**PRDX2, Peroxiredoxin-2, Sus scrofa**

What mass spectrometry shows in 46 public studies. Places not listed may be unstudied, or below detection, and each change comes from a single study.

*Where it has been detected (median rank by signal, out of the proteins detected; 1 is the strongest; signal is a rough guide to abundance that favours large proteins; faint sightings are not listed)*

• lung — no. 9 of 4600 (1 study)
• oocytes — no. 6 of 1700 (1 study)
• pancreatic ductal organoids — no. 32 of 8300 (1 study)
• lung — no. 36 of 4200 (2 studies, 11 to 62)
• cerebral cortex — no. 45 of 4600 (1 study)
• fermented sausage (Sus scrofa with Lactococcus lactis) — no. 33 of 1900 (1 study)
• caudate nucleus — no. 54 of 5100 (1 study)
• peripheral blood mononuclear cells — no. 62 of 2800 (1 study)
• kidney — no. 86 of 3300 (1 study)
• pancreas — no. 140 of 6500 (2 studies, 110 to 160)
• lung upper lobe — no. 110 of 2900 (1 study)
• skeletal muscle — no. 90 of 1900 (2 studies, 57 to 120)
• right ventricle — no. 150 of 5000 (1 study)
• right atrium — no. 160 of 5200 (1 study)
• lung lower lobe — no. 130 of 3200 (1 study)
• heart — no. 110 of 2400 (1 study)
• left atrium — no. 170 of 5200 (1 study)
• left ventricle — no. 170 of 5000 (1 study)
• retina — no. 64 of 610 (3 studies, 42 to 75)
• pituitary gland — no. 210 of 6400 (1 study)
• longissimus dorsi muscle — no. 200 of 5100 (1 study)
• airway leukocytes — no. 140 of 2400 (1 study)
• endometrium — no. 230 of 5100 (1 study)
• liver — no. 220 of 3700 (2 studies, 160 to 280)
• duodenum — no. 220 of 3500 (1 study)
• jejunum — no. 160 of 1300 (1 study)
• distal colon — no. 260 of 3200 (1 study)
• heart left ventricle — no. 230 of 2400 (2 studies, 200 to 260)
• jejunum (Sus scrofa domesticus with Porcine epidemic diarrhea virus) — no. 170 of 1300 (1 study)
• proximal colon — no. 300 of 3500 (1 study)
• ileum — no. 310 of 3300 (1 study)
• cecum — no. 330 of 3500 (1 study)
• stomach pylorus — no. 320 of 3000 (1 study)
• breast — no. 280 of 2200 (1 study)
• jejunum — no. 380 of 3500 (1 study)
• stomach fundus — no. 320 of 2400 (1 study)
• blood plasma — no. 210 of 1000 (1 study)
• artery — no. 310 of 2100 (1 study)
• anterior pituitary cells — no. 560 of 6400 (1 study)
• articular cartilage — no. 160 of 520 (1 study)
• bladder urothelium — no. 160 of 490 (1 study)
• cerebrospinal fluid — no. 200 of 740 (1 study)
• vocal fold — no. 300 of 1600 (1 study)
• small intestine submucosa — no. 300 of 1300 (1 study)
• skeletal muscle — no. 240 of 780 (1 study)
• glomerulus — no. 320 of 1400 (1 study)
• heart — no. 440 of 1400 (1 study)
• IPEC-J2 cells — no. 680 of 2000 (1 study)
• granulosa cells — no. 910 of 3700 (2 studies, 510 to 1300)
• IPEC-J2 cells (Sus scrofa with Salmonella enterica) — no. 720 of 2100 (1 study)

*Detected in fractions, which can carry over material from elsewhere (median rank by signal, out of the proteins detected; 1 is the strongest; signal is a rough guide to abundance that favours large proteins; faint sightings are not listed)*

• kidney, cytosol — no. 35 of 1600 (1 study)
• liver, cytosol — no. 53 of 1300 (1 study)
• gastric parietal cells, stimulation-associated vesicles — no. 170 of 2400 (1 study)
• gastric parietal cells, tubulovesicles — no. 170 of 2400 (1 study)
• small intestine, decellularized extracellular matrix — no. 120 of 730 (1 study)
• stomach, decellularized extracellular matrix — no. 140 of 660 (1 study)
• seminal plasma, extracellular vesicles — no. 250 of 1700 (3 studies, 150 to 260)
• artery, decellularized extracellular matrix — no. 340 of 2400 (1 study)
• liver, microsomes — no. 440 of 1800 (1 study)

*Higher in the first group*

• abdominal sepsis with early APRV vs sham laparotomy [blood plasma of female Yorkshire pigs depleted of abundant proteins, 36 h into the experiment]: 2.4-fold (n=4)
• 6 months vs 0 months old, large-body Lijiang pigs [longissimus dorsi muscle of large-body Lijiang pigs]: 1.9-fold (n=3)
• 6 months vs 0 months old, small-body Lijiang pigs [longissimus dorsi muscle of small-body Lijiang pigs]: 2.1-fold (n=3)

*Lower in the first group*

• Duchenne muscular dystrophy model (DMD exon 52 deletion) vs wild type [skeletal muscle (tibialis cranialis) of 3.5-month-old pigs]: 2.2-fold (n=3)